## Macaca mulatta SERPINA4 Serpin family A member 4 [A0A5F7ZU91]

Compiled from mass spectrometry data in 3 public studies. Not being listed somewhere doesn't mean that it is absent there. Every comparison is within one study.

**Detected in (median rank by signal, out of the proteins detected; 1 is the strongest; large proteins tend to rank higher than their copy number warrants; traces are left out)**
• seminal plasma: #270 of 1600 (1 study)
• cerebrospinal fluid: #250 of 750 (1 study)

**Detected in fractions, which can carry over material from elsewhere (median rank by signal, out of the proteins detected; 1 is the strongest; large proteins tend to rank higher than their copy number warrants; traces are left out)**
• amniotic fluid, depleted of abundant proteins: #270 of 1300 (1 study)

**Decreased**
• gestation day 110 vs day 85 [albumin-depleted amniotic fluid from pregnant rhesus macaques]: 1.3× (n=7)
• gestation day 135 vs day 85 [albumin-depleted amniotic fluid from pregnant rhesus macaques]: 1.3× (n=7)